Protein abundance in whole procyclic Trypanosoma brucei EATRO1125.T7T cells (1 to 229 of 2748)

Procyclic-form Trypanosoma brucei, the stage that lives in the tsetse fly midgut, was grown in culture and whole-cell extracts were analysed. This is the parental line for a set of metabolic mutants. In this stage, glycolysis runs largely inside glycosomes, which are peroxisome-related organelles, and the mitochondrion is metabolically active.

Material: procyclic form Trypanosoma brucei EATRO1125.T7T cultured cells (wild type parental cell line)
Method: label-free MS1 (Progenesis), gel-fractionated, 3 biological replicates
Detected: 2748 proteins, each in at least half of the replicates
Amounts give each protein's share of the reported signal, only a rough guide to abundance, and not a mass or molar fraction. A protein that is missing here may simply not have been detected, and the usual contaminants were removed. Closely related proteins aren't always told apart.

Tb927.1.2330 (beta tubulin): 15%; Tb927.1.2340 (alpha tubulin): 8.4%; Tb927.10.2090:mRNA-p1 (elongation factor 1-alpha): 2.3%; Tb927.9.12570:mRNA-p1 (glycerol kinase, glycosomal): 1.6%; Tb927.11.4700:mRNA-p1 (prostaglandin f synthase): 1.4%; Tb927.6.4280:mRNA-p1 (glyceraldehyde 3-phosphate dehydrogenase, glycosomal): 1.4%; Tb927.2.4210:mRNA-p1 (Phosphoenolpyruvate carboxykinase): 1.3%; Tb927.6.3740:mRNA-p1 (heat shock 70 kDa protein, mitochondrial precursor, putative): 1.3%; Tb927.10.6400:mRNA-p1 (chaperonin HSP60, mitochondrial precursor): 1.2%; Tb927.11.11360:mRNA-p1 (receptor for activated C kinase 1): 1.2%; Tb11.v5.1035.1-p1 (heat shock protein 70 (hsp70), putative): 1.1%; Tb927.10.2890:mRNA-p1 (enolase): 1.1%; Tb927.10.4560:mRNA-p1 (elongation factor 2): 0.99%; Tb927.10.10890:mRNA-p1 (heat shock protein, putative): 0.98%; Tb927.11.6280:mRNA-p1 (pyruvate phosphate dikinase): 0.82%; Tb927.6.2790:mRNA-p1 (L-threonine 3-dehydrogenase): 0.72%; Tb927.3.1380:mRNA-p1 (ATP synthase subunit beta, mitochondrial): 0.71%; Tb927.10.2560:mRNA-p1 (mitochondrial malate dehydrogenase): 0.68%.
Tb927.11.17000:mRNA-p1 (AIR9-like protein): 0.67%; Tb927.10.14820:mRNA-p1 (Mitochondrial ADP/ATP carrier protein 5c): 0.6%; Tb927.10.8940:mRNA-p1 (flagellum targeting protein kharon1, putative): 0.6%; Tb927.5.2260:mRNA-p1 (conserved protein): 0.57%; Tb927.10.10460:mRNA-p1 (histone H2B, putative): 0.57%; Tb927.8.4970:mRNA-p1 (Paraflagellar rod protein 2-1): 0.55%; Tb927.8.3530:mRNA-p1 (glycerol-3-phosphate dehydrogenase): 0.54%; Tb927.7.3550:mRNA-p1 (cytoskeleton associated protein, putative): 0.51%; Tb927.11.5520:mRNA-p1 (triosephosphate isomerase): 0.48%; Tb927.3.4290:mRNA-p1 (Paraflagellar rod protein 1-1): 0.47%; Tb927.11.6460:mRNA-p1 (hypothetical protein, conserved): 0.47%; Tb927.9.5900:mRNA-p1 (glutamate dehydrogenase): 0.47%; Tb927.10.15410:mRNA-p1 (glycosomal malate dehydrogenase): 0.45%; Tb927.3.1790:mRNA-p1 (pyruvate dehydrogenase E1 beta subunit, putative): 0.43%; Tb927.4.1300:mRNA-p1 (amidinotransferase, putative): 0.41%; Tb927.6.2740:mRNA-p1 (pyridoxal kinase): 0.41%; Tb927.11.10790:mRNA-p1 (40S ribosomal protein SA, putative): 0.4%; Tb927.8.1330:mRNA-p1 (60S ribosomal protein L7a, putative): 0.39%.
Tb927.9.5770:mRNA-p1 (tryparedoxin peroxidase): 0.38%; Tb927.3.4500:mRNA-p1 (Fumarate hydratase class I, cytosolic): 0.38%; Tb927.11.9590:mRNA-p1 (S-adenosylhomocysteine hydrolase, putative): 0.38%; Tb927.9.8100:mRNA-p1 (nascent polypeptide associated complex subunit, putative): 0.35%; Tb927.4.1790:mRNA-p1 (ribosomal protein L3, putative): 0.34%; Tb927.4.3590:mRNA-p1 (translation elongation factor 1-beta, putative): 0.34%; Tb927.11.3590:mRNA-p1 (40S ribosomal protein S4, putative): 0.33%; Tb927.10.5620:mRNA-p1 (fructose-bisphosphate aldolase, glycosomal): 0.33%; Tb927.9.15110:mRNA-p1 (60S ribosomal protein L5, putative): 0.32%; Tb927.3.2230:mRNA-p1 (succinyl-CoA synthetase alpha subunit, putative): 0.32%; Tb927.7.7420:mRNA-p1 (ATP synthase F1, alpha subunit): 0.32%; Tb927.11.14020:mRNA-p1 (nuclear RNA binding domain 2): 0.31%; Tb927.7.1320:mRNA-p1 (10 kDa heat shock protein, putative): 0.31%; Tb927.10.3940:mRNA-p1 (40S ribosomal protein S3A, putative): 0.31%; Tb927.10.5330:mRNA-p1 (40S ribosomal protein S18, putative): 0.31%; Tb927.3.5050:mRNA-p1 (60S ribosomal protein L4): 0.3%; Tb927.9.10770:mRNA-p1 (polyadenylate-binding protein 2): 0.3%; Tb927.10.11390:mRNA-p1 (60S ribosomal protein L6, putative): 0.3%.
Tb927.7.1730:mRNA-p1 (60S ribosomal protein L7, putative): 0.29%; Tb927.9.4680:mRNA-p1 (Eukaryotic initiation factor 4A-1): 0.29%; Tb927.11.2610:mRNA-p1 (hypothetical protein, conserved): 0.29%; Tb927.11.740:mRNA-p1 (eukaryotic translation initiation factor 5A): 0.28%; Tb927.11.16130:mRNA-p1 (nucleoside diphosphate kinase): 0.28%; Tb927.11.1900:mRNA-p1 (T-complex protein 1, beta subunit, putative): 0.27%; Tb927.7.2820:mRNA-p1 (histone H2A, putative): 0.27%; Tb927.3.2600:mRNA-p1 (ATP-dependent DEAD/H RNA helicase, putative): 0.27%; Tb927.10.7410:mRNA-p1 (succinyl-CoA ligase): 0.26%; Tb927.11.13190:mRNA-p1 (elongation factor 1 gamma, putative): 0.26%; Tb927.5.3800:mRNA-p1 (glutamine hydrolysing (not ammonia-dependent) carbomoyl phosphate synthase, putative): 0.26%; Tb927.11.3250:mRNA-p1 (dynein heavy chain, putative): 0.25%; Tb927.11.880:mRNA-p1 (cyclophilin a): 0.25%; Tb927.8.6150:mRNA-p1 (40S ribosomal protein S8, putative): 0.24%; Tb927.11.16730:mRNA-p1 (dihydrolipoyl dehydrogenase): 0.24%; Tb927.5.930:mRNA-p1 (NADH-dependent fumarate reductase): 0.24%; Tb927.9.6070:mRNA-p1 (40S ribosomal protein S3, putative): 0.24%; Tb927.10.6050:mRNA-p1 (clathrin heavy chain): 0.23%.
TB927.1.2100 (Calpain-like protein 1.1): 0.23%; Tb927.9.2470:mRNA-p1 (nucleolar protein): 0.23%; Tb927.4.3950:mRNA-p1 (cytoskeleton-associated protein CAP5.5, putative): 0.23%; Tb927.2.2510:mRNA-p1 (Mitochondrial outer membrane protein porin 1): 0.22%; Tb927.5.4170:mRNA-p1 (histone H4, putative): 0.22%; Tb927.11.3730:mRNA-p1 (leucyl-tRNA synthetase, putative): 0.22%; Tb927.11.7460:mRNA-p1 (luminal binding protein 1 (BiP), putative): 0.22%; Tb927.3.930:mRNA-p1 (dynein heavy chain, putative): 0.21%; Tb927.10.13500:mRNA-p1 (60S ribosomal protein L10a): 0.21%; Tb927.7.1040:mRNA-p1 (40S ribosomal protein S16, putative): 0.21%; Tb927.7.2980:mRNA-p1 (Nitroreductase family, putative): 0.21%; Tb927.11.6590:mRNA-p1 (metallo-peptidase, Clan MF, Family M17): 0.21%; Tb927.4.2070:mRNA-p1 (antigenic protein, putative): 0.21%; Tb927.10.14600:mRNA-p1 (40S ribosomal protein S2, putative): 0.21%; Tb927.10.3840:mRNA-p1 (60S ribosomal protein L18a, putative): 0.21%; Tb927.10.1100:mRNA-p1 (60S ribosomal protein L9, putative): 0.21%; Tb927.10.720:mRNA-p1 (Flagellum attachment zone protein 24): 0.21%; Tb927.11.5440:mRNA-p1 (NADP-dependent malic enzyme, cytosolic): 0.2%.
Tb927.11.9980:mRNA-p1 (2-oxoglutarate dehydrogenase E1 component, putative): 0.2%; Tb927.10.1510:mRNA-p1 (CCR4-NOT transcription complex subunit 1): 0.19%; Tb927.10.3210:mRNA-p1 (delta-1-pyrroline-5-carboxylate dehydrogenase, putative): 0.19%; Tb927.9.3990:mRNA-p1 (ribosomal protein S7, putative): 0.19%; Tb927.3.3760:mRNA-p1 (tryparedoxin 1b, putative): 0.19%; Tb927.9.7770:mRNA-p1 (spermidine synthase): 0.18%; Tb927.11.2050:mRNA-p1 (60S acidic ribosomal protein P0, putative): 0.18%; Tb927.9.11380:mRNA-p1 (60S ribosomal protein L23, putative): 0.18%; Tb927.11.2690:mRNA-p1 (Succinyl-CoA:3-ketoacid coenzyme A transferase, mitochondrial): 0.18%; Tb927.9.10100:mRNA-p1 (SET domain-containing protein, putative): 0.17%; Tb927.10.15760:mRNA-p1 (hypothetical protein, conserved): 0.16%; Tb927.9.10310:mRNA-p1 (mitochondrial carrier protein 11): 0.16%; Tb927.8.6060:mRNA-p1 (2-amino-3-ketobutyrate coenzyme A ligase): 0.16%; Tb927.3.3310:mRNA-p1 (60S ribosomal protein L13, putative): 0.16%; Tb927.9.8070:mRNA-p1 (QM-like protein): 0.16%; Tb927.8.1110:mRNA-p1 (40S ribosomal protein S9, putative): 0.15%; Tb927.7.5170:mRNA-p1 (60S ribosomal protein L25): 0.15%; Tb927.11.16760:mRNA-p1 (T-complex protein 1, alpha subunit, putative): 0.15%.
Tb927.2.4230:mRNA-p1 (NUP-1 protein, putative): 0.15%; Tb927.11.680:mRNA-p1 (ribosomal protein L21E (60S), putative): 0.15%; Tb927.10.3990:mRNA-p1: 0.14%; Tb927.8.7980:mRNA-p1 (Pyrophosphate-energized vacuolar membrane proton pump 2, putative): 0.14%; TB927.1.4310 (Flagellum attachment zone protein 2): 0.14%; Tb927.10.8190:mRNA-p1 (T-complex protein 1, theta subunit, putative): 0.14%; Tb927.11.1450:mRNA-p1 (2-oxoglutarate dehydrogenase E1 component, putative): 0.14%; Tb927.4.2740:mRNA-p1 (p25-alpha, putative): 0.13%; Tb927.10.12710:mRNA-p1 (heat shock protein 110, putative): 0.13%; Tb927.8.3150:mRNA-p1 (T-complex protein 1, gamma subunit, putative): 0.13%; Tb927.7.3440:mRNA-p1 (I/6 autoantigen): 0.13%; Tb927.10.9570:mRNA-p1 (paraflagellar rod component, putative): 0.13%; Tb927.11.550:mRNA-p1 (Suppressor of clathrin deficiency 6, putative): 0.13%; Tb927.8.6170:mRNA-p1 (transketolase, putative): 0.13%; Tb927.11.3570:mRNA-p1 (metallo-peptidase, Clan MA(E) Family M1): 0.13%; Tb927.10.5840:mRNA-p1 (translation elongation factor 1-beta, putative): 0.13%; Tb927.11.715:mRNA-p1 (dynein light chain LC8, putative): 0.12%; Tb927.8.1990:mRNA-p1 (peroxidoxin): 0.12%.
Tb927.11.9700:mRNA-p1 (transcription factor BTF3, putative): 0.12%; Tb927.9.11270:mRNA-p1 (t- complex protein 1 (eta subunit), putative): 0.12%; Tb927.5.520:mRNA-p1 (stomatin-like protein, putative): 0.12%; Tb927.10.7930:mRNA-p1 (2,3-bisphosphoglycerate-independent phosphoglycerate mutase): 0.12%; Tb927.7.2340:mRNA-p1 (40S ribosomal protein S15, putative): 0.12%; Tb927.11.15370:mRNA-p1 (Importin subunit beta-4, putative): 0.12%; Tb927.10.12700:mRNA-p1 (pyruvate dehydrogenase E1 alpha subunit, putative): 0.12%; Tb927.10.5770:mRNA-p1 (Valosin-containing protein): 0.12%; Tb927.10.10390:mRNA-p1 (trypanothione reductase): 0.12%; Tb927.11.2650:mRNA-p1 (heat shock protein 84, putative): 0.12%; Tb927.3.1120:mRNA-p1 (GTP-binding nuclear protein rtb2, putative): 0.12%; Tb927.9.8850:mRNA-p1 (actin A): 0.12%; Tb927.6.4980:mRNA-p1 (40S ribosomal protein S14): 0.12%; Tb927.9.5690:mRNA-p1 (60S acidic ribosomal protein, putative): 0.12%; Tb927.11.1020:mRNA-p1 (ribokinase, putative): 0.12%; Tb927.10.5360:mRNA-p1 (40S ribosomal protein S10, putative): 0.12%; Tb927.4.2180:mRNA-p1 (60S ribosomal protein L35a, putative): 0.12%; Tb927.3.3270:mRNA-p1 (ATP-dependent 6-phosphofructokinase, glycosomal): 0.12%.
Tb927.11.14250:mRNA-p1 (T-complex protein 1, epsilon subunit, putative): 0.12%; Tb927.9.10230:mRNA-p1 (Co-chaperone protein P23): 0.12%; Tb927.8.2540:mRNA-p1 (3-ketoacyl-CoA thiolase): 0.11%; Tb927.10.180:mRNA-p1 (ATP synthase F1 subunit gamma protein, putative): 0.11%; Tb927.10.1060:mRNA-p1 (T-complex protein 1, delta subunit, putative): 0.11%; Tb927.11.6180:mRNA-p1 (60S ribosomal protein L28, putative): 0.11%; Tb927.3.3130:mRNA-p1 (Present in the outer mitochondrial membrane proteome 24): 0.11%; Tb927.11.3240:mRNA-p1 (T-complex protein 1, zeta subunit, putative): 0.11%; Tb927.8.6110:mRNA-p1 (3-hydroxy-3-methylglutaryl-CoA synthase, putative): 0.11%; Tb927.10.4310:mRNA-p1 (prohibitin 2, putative): 0.11%; Tb927.6.1520:mRNA-p1 (Aquaglyceroporin 1): 0.11%; Tb927.4.1860:mRNA-p1 (ribosomal protein S19, putative): 0.11%; Tb927.7.710:mRNA-p1 (heat shock 70 kDa protein, putative): 0.11%; Tb927.5.1110:mRNA-p1 (60S ribosomal protein L8, putative): 0.11%; Tb927.9.7590:mRNA-p1 (60S ribosomal protein L11, putative): 0.11%; Tb927.5.1060:mRNA-p1 (mitochondrial processing peptidase, beta subunit, putative): 0.11%; Tb927.11.6870:mRNA-p1 (14-3-3 protein 2): 0.11%; Tb927.10.11300:mRNA-p1 (paraflagellar rod component, putative): 0.11%.
Tb927.11.13500:mRNA-p1: 0.1%; Tb927.11.11680:mRNA-p1 (2-oxoglutarate dehydrogenase E2 component, putative): 0.1%; Tb927.1.120 (retrotransposon hot spot protein 4 (RHS4), putative): 0.1%; Tb927.3.2960:mRNA-p1 (inosine-adenosine-guanosine-nucleosidehydrolase): 0.1%; Tb927.10.14000:mRNA-p1 (aconitase): 0.1%; Tb927.10.12840:mRNA-p1 (mitochondrial carrier protein): 0.1%; Tb927.11.8200:mRNA-p1 (ribosomal protein S26, putative): 0.1%; Tb927.8.5460:mRNA-p1 (Flagellar calcium-binding 44 kDa protein): 0.1%; Tb927.8.6030:mRNA-p1 (60S ribosomal protein L12, putative): 0.1%; Tb927.10.9190.1:mRNA-p1 (isoleucyl-tRNA synthetase, putative): 0.1%; Tb927.1.2430:mRNA-p1 (histone H3, putative): 0.098%; Tb927.10.14550:mRNA-p1 (ATP-dependent RNA helicase HEL67): 0.098%; Tb927.11.10060:mRNA-p1 (Biotin--acetyl-CoA-carboxylase ligase, putative): 0.096%; Tb927.10.3710:mRNA-p1 (proteasome activator protein PA26): 0.095%; Tb927.10.220:mRNA-p1 (60S ribosomal protein L37a, putative): 0.094%; Tb927.7.4520:mRNA-p1 (Thioredoxin-like, putative): 0.091%; Tb927.11.3980:mRNA-p1 (metallo-peptidase, Clan ME, Family M16): 0.09%; Tb927.7.5000:mRNA-p1 (60S ribosomal protein L19, putative): 0.09%.
Tb927.8.6390:mRNA-p1 (lysophospholipase, putative): 0.089%; TB927.1.3950 (alanine aminotransferase): 0.089%; Tb927.11.11820:mRNA-p1 (40S ribosomal protein S17, putative): 0.089%; Tb927.4.2040:mRNA-p1 (DNA/RNA-binding protein Alba 3): 0.089%; Tb927.11.2410:mRNA-p1 (Flabarin, putative): 0.088%; Tb927.4.3550:mRNA-p1 (60S ribosomal protein L13a, putative): 0.088%; Tb927.7.4390:mRNA-p1 (threonine synthase, putative): 0.086%; Tb927.11.9530:mRNA-p1 (14-3-3 protein 1): 0.085%; Tb927.11.6300:mRNA-p1 (40S ribosomal protein S5, putative): 0.085%; Tb927.10.8430:mRNA-p1 (40S ribosomal protein S12, putative): 0.085%; Tb927.9.14160:mRNA-p1 (rieske iron-sulfur protein, mitochondrial precursor): 0.084%; Tb927.10.7230:mRNA-p1 (Flagellar Member 1): 0.084%; Tb927.8.4780:mRNA-p1 (Flagellar Member 3): 0.083%; Tb927.11.15880:mRNA-p1 (60S ribosomal protein L27, putative): 0.083%; Tb927.10.7570:mRNA-p1 (dihydrolipoamide acetyltransferase E2 subunit, putative): 0.082%; Tb927.11.14730:mRNA-p1 (Metalloprotease M41 FtsH, putative): 0.082%; Tb927.10.6880:mRNA-p1 (glyceraldehyde 3-phosphate dehydrogenase, cytosolic): 0.081%; Tb927.2.5160:mRNA-p1 (chaperone protein DnaJ, putative): 0.081%.
Tb927.6.720:mRNA-p1 (40S ribosomal protein L14, putative): 0.081%; Tb927.9.12650:mRNA-p1 (ubiquitin-activating enzyme E1, putative): 0.079%; Tb927.2.1560:mRNA-p1 (peptidyl-prolyl cis-trans isomerase, putative): 0.079%; FAZ1 (Flagellar attachment zone protein 1): 0.078%; Tb927.6.4140:mRNA-p1 (paraflagellar rod component, putative): 0.077%; Tb927.10.6070:mRNA-p1 (universal minicircle sequence binding protein 1): 0.077%; Tb11.0560 (intraflagellar transport protein 172): 0.077%; Tb927.10.12260:mRNA-p1 (cytosolic nonspecific dipeptidase, putative): 0.076%; Tb927.11.1890:mRNA-p1 (Serine-threonine kinase receptor-associated protein, putative): 0.076%; Tb927.10.230:mRNA-p1 (proteasome subunit alpha type-5, putative): 0.075%; Tb927.4.4490:mRNA-p1 (multidrug resistance protein E): 0.074%; Tb927.9.15460:mRNA-p1 (calcium motive p-type ATPase, putative): 0.074%; Tb11.v5.0713.1-p1 (Retrotransposon hot spot protein 6 (RHS6), putative): 0.074%; Tb927.6.4840:mRNA-p1 (S-adenosylmethionine synthetase): 0.073%; Tb927.7.3330:mRNA-p1 (Flagellar attachment zone protein 10): 0.073%; Tb927.10.16120:mRNA-p1 (inosine-5'-monophosphate dehydrogenase): 0.071%; Tb927.4.1360:mRNA-p1 (Glucose-6-phosphate 1-epimerase, putative): 0.071%; Tb927.7.210:mRNA-p1 (Proline dehydrogenase, mitochondrial): 0.071%.
Tb927.10.4120.1:mRNA-p1 (60S ribosomal protein L30): 0.071%; Tb927.11.8970:mRNA-p1 (ribose 5-phosphate isomerase, putative): 0.069%; Tb927.11.7900:mRNA-p1 (mitochondrial RNA binding protein 16): 0.068%; Tb927.9.15210:mRNA-p1 (ribosomal protein L36, putative): 0.067%; Tb927.3.3490:mRNA-p1 (High mobility group protein TDP1): 0.067%; Tb927.1.710:mRNA-p1 (phosphoglycerate kinase): 0.066%; Tb927.10.13360:mRNA-p1 (Elongation factor Tu, mitochondrial): 0.066%; Tb927.7.4070:mRNA-p1 (cysteine peptidase, Clan CA, family C2, putative): 0.066%; Tb927.2.4850:mRNA-p1 (Phosducin, putative): 0.065%; Tb927.10.12890:mRNA-p1 (bifunctional aminoacyl-tRNA synthetase, putative): 0.065%; Tb927.8.6580:mRNA-p1 (Succinate dehydrogenase [ubiquinone] flavoprotein subunit, mitochondrial): 0.064%; Tb927.10.14580:mRNA-p1 (60S ribosomal protein L17, putative): 0.064%; Tb927.5.1810:mRNA-p1 (lysosomal/endosomal membrane protein p67): 0.064%.

Alpha and beta tubulin lead the list, as expected for a cell built around a dense subpellicular microtubule corset and a flagellum. Glycosomal enzymes such as glyceraldehyde 3-phosphate dehydrogenase, glycerol kinase, phosphoenolpyruvate carboxykinase and pyruvate phosphate dikinase rank high. Mitochondrial chaperones, ATP synthase subunits and mitochondrial malate dehydrogenase also rank high, consistent with the energy-generating mitochondrion of the insect stage.